**lysA – diaminopimelate decarboxylase in Haloferax volcanii [HVO_1098]**

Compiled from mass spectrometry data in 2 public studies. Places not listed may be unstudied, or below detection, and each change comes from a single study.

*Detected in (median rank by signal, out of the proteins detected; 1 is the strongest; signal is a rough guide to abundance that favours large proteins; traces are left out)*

* cultured cells  no. 1300 of 2200 (1 study)

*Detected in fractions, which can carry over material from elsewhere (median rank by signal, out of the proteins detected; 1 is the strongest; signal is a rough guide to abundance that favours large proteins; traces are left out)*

* cultured cells, soluble fraction  no. 440 of 2200 (1 study)
* cultured cells, membranes  no. 530 of 2200 (1 study)